Title: Drosophila melanogaster borr, Borealin

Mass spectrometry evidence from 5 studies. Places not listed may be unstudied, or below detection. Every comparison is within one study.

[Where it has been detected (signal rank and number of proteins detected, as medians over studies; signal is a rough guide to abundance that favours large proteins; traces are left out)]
preblastoderm embryo extract  #1500 of 2500 (1 study)
S2R+ cells  #2700 of 4200 (1 study)

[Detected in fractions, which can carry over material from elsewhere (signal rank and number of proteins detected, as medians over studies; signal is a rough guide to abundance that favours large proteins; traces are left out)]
embryo, nucleus  #360 of 3600 (1 study)
Kc167 cells, nucleus  #650 of 3600 (1 study)
L2-4 cells, final pellet  #920 of 3300 (1 study)

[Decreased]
Fl(2)d knockdown vs lacZ control knockdown — Drosophila S2R+ cells — 1.6-fold (n=4)